Title: PpiD-associated proteins in peptidisc-reconstituted Escherichia coli K-12 membranes: anti-FLAG pull-down against control

The periplasmic chaperone PpiD, which is anchored in the inner membrane by a single helix and helps newly exported proteins fold as they leave the Sec translocon, was tagged at its chromosomal locus with a C-terminal SPA tag carrying a FLAG epitope. Tagging at the native locus keeps the bait near its normal level. The membrane proteome was moved into peptidiscs, short amphipathic peptides that wrap membrane proteins into water-soluble particles without detergent. Bait complexes were then captured with anti-FLAG antibodies and compared with control pull-downs.

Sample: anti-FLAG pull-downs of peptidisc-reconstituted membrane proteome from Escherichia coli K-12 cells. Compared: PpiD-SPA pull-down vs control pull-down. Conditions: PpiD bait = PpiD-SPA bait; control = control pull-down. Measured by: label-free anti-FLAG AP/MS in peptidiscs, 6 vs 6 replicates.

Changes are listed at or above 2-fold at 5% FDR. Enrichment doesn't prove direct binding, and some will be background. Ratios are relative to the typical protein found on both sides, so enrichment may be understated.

Of 202 proteins tested, 59 were enriched.

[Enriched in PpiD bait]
secF (Protein translocase subunit SecF) [P0AG93]: 330-fold, 3/3 agree, q=0.0001; ppiD (Periplasmic chaperone PpiD) [P0ADY1]: 290-fold, 6/6 agree, q=4e-08; secD (Protein translocase subunit SecD) [P0AG90]: 170-fold, 3/3 agree, q=7e-06; secG (Protein-export membrane protein SecG) [P0AG99]: 95-fold, 3/3 agree, q=0.0002; yfgM (Ancillary SecYEG translocon subunit) [P76576]: 89-fold, 6/6 agree, q=4e-08; ftsN (Cell division protein FtsN) [P29131]: 87-fold, 3/3 agree, q=0.0001; ybhC (Putative acyl-CoA thioester hydrolase YbhC) [P46130]: 52-fold, 3/3 agree, q=3e-05; yidC (Membrane protein insertase YidC) [P25714]: 31-fold, 3/3 agree, q=0.0005; pntA (NAD(P) transhydrogenase subunit alpha) [P07001]: 15-fold, 3/3 agree, q=0.0008; nagE (PTS system N-acetylglucosamine-specific EIICBA component) [P09323]: 14-fold, 3/3 agree, q=0.0003; hflC (Modulator of FtsH protease HflC) [P0ABC3]: 13-fold, 3/3 agree, q=0.0001; mrcB (Penicillin-binding protein 1B) [P02919]: 11-fold, 3/3 agree, q=0.002; tcyP (L-cystine transporter TcyP) [P77529]: 10-fold, 3/3 agree, q=0.0004; yibN (Uncharacterized protein YibN) [P0AG27]: 8.8-fold, 3/3 agree, q=0.001; zapG (Z-ring associated protein G) [P0ADW3]: 7.3-fold, 6/6 agree, q=0.0004; tatA (Sec-independent protein translocase protein TatA) [P69428]: 7.1-fold, 3/3 agree, q=0.0007; hemX (Protein HemX) [P09127]: 7-fold, 3/3 agree, q=0.004; ygiB (UPF0441 protein YgiB) [P0ADT2]: 6.9-fold, 3/3 agree, q=0.0007; pntB (NAD(P) transhydrogenase subunit beta) [P0AB67]: 6.6-fold, 3/3 agree, q=0.0008; ybhG (UPF0194 membrane protein YbhG) [P75777]: 6.1-fold, 3/3 agree, q=0.01; ybhL (Inner membrane protein YbhL) [P0AAC4]: 5.4-fold, 3/3 agree, q=0.0007; mdtF (Multidrug resistance protein MdtF) [P37637]: 5.1-fold, 3/3 agree, q=0.0002; mlaD (Intermembrane phospholipid transport system binding protein MlaD) [P64604]: 5-fold, 3/3 agree, q=0.005; frdA (Fumarate reductase flavoprotein subunit) [P00363]: 4.9-fold, 6/6 agree, q=0.0004; rcsF (Outer membrane lipoprotein RcsF) [P69411]: 4.8-fold, 3/3 agree, q=0.0003; slp (Outer membrane protein Slp) [P37194]: 4.6-fold, 6/6 agree, q=0.0003; mtlA (PTS system mannitol-specific EIICBA component) [P00550]: 4.6-fold, 3/3 agree, q=0.0004; ftsH (ATP-dependent zinc metalloprotease FtsH) [P0AAI3]: 4.5-fold, 3/3 agree, q=0.002; nupC (Nucleoside permease NupC) [P0AFF2]: 4.5-fold, 3/3 agree, q=0.002.
cydA (Cytochrome bd-I ubiquinol oxidase subunit 1) [P0ABJ9]: 4.3-fold, 6/6 agree, q=0.002; hemY (Protein HemY) [P0ACB7]: 4.3-fold, 3/3 agree, q=0.007; pgk (Phosphoglycerate kinase) [P0A799]: 4.1-fold, 3/3 agree, q=0.003; yajC (Sec translocon accessory complex subunit YajC) [P0ADZ7]: 4-fold, 3/3 agree, q=0.0003; hflK (Modulator of FtsH protease HflK) [P0ABC7]: 3.9-fold, 3/3 agree, q=0.0005; dacA (D-alanyl-D-alanine carboxypeptidase DacA) [P0AEB2]: 3.8-fold, 3/3 agree, q=0.0008; gadC (Glutamate/gamma-aminobutyrate antiporter) [P63235]: 3.7-fold, 6/6 agree, q=3e-05; sdhB (Succinate dehydrogenase iron-sulfur subunit) [P07014]: 3.6-fold, 3/3 agree, q=0.0004; fruA (PTS system fructose-specific EIIB'BC component) [P20966]: 3.4-fold, 3/3 agree, q=0.008; sdhD (Succinate dehydrogenase hydrophobic membrane anchor subunit) [P0AC44]: 3.4-fold, 3/3 agree, q=0.001; lptG (Lipopolysaccharide export system permease protein LptG) [P0ADC6]: 3.3-fold, 3/3 agree, q=0.003; dacC (D-alanyl-D-alanine carboxypeptidase DacC) [P08506]: 3.3-fold, 3/3 agree, q=0.005; mdoH (Glucans biosynthesis glucosyltransferase H) [P62517]: 3.2-fold, 3/3 agree, q=0.01; sdhA (Succinate dehydrogenase flavoprotein subunit) [P0AC41]: 3.1-fold, 6/6 agree, q=7e-05; wzzE (ECA polysaccharide chain length modulation protein) [P0AG00]: 3-fold, 3/3 agree, q=0.001; pstB (Phosphate import ATP-binding protein PstB) [P0AAH0]: 2.7-fold, 3/3 agree, q=0.002; frdB (Fumarate reductase iron-sulfur subunit) [P0AC47]: 2.5-fold, 3/3 agree, q=0.008; yccF (Inner membrane protein YccF) [P0AB12]: 2.5-fold, 3/3 agree, q=0.007; elaB (Protein ElaB) [P0AEH5]: 2.4-fold, 6/6 agree, q=0.0006; deoB (Phosphopentomutase) [P0A6K6]: 2.3-fold, 6/6 agree, q=0.003; metQ (D-methionine-binding lipoprotein MetQ) [P28635]: 2.1-fold, 5/6 agree, q=0.04; wzzB (Chain length determinant protein) [P76372]: 2.1-fold, 3/3 agree, q=0.02; yqjE (Inner membrane protein YqjE) [P64585]: 2.1-fold, 3/3 agree, q=0.03; atpD (ATP synthase subunit beta) [P0ABB4]: 2-fold, 3/3 agree, q=0.006; yajG (Uncharacterized lipoprotein YajG) [P0ADA5]: 2-fold, 3/3 agree, q=0.009; ygdI (Uncharacterized lipoprotein YgdI) [P65292]: 2-fold, 6/6 agree, q=0.0007; ptsG (PTS system glucose-specific EIICB component) [P69786]: 2-fold, 3/3 agree, q=0.01; yjeI (Uncharacterized protein YjeI) [P0AF70]: 2-fold, 6/6 agree, q=0.0008.

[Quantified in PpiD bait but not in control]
narG (Respiratory nitrate reductase 1 alpha chain) [P09152]: 6/6 replicates; dcrB (Inner membrane lipoprotein DcrB) [P0AEE1]: 6/6 replicates.

Strongly enriched partners include SecF, SecD, SecG, YfgM and the insertase YidC, which together with SecYE and PpiD belong to the expanded holo-translocon that stays intact in peptidiscs. Cell-division proteins such as FtsN and ZapG and the FtsH–HflC protease module also co-purify. The bait samples come from two separate sets, and enrichment was weaker in one of them.